fubp1 (Far upstream element (FUSE)-binding protein 1) in Danio rerio [Q6P2A9]

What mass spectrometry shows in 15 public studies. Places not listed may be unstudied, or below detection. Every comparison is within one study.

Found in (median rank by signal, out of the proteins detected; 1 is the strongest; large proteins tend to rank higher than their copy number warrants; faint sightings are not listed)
- PAC2 cells — rank 280 of 6400 (1 study)
- larva — rank 280 of 3700 (2 studies)
- endothelial cells — rank 250 of 2000 (1 study)
- atrium — rank 570 of 5300 (1 study)
- testis — rank 300 of 1100 (1 study)
- ventricle — rank 700 of 5000 (1 study)
- embryo — rank 520 of 2700 (4 studies, 200 to 650)
- liver — rank 800 of 5200 (1 study)
- larval trunk — rank 930 of 5700 (1 study)
- eye — rank 660 of 2700 (1 study)
- heart atrium — rank 550 of 830 (1 study)
- sperm — rank 2500 of 4700 (1 study)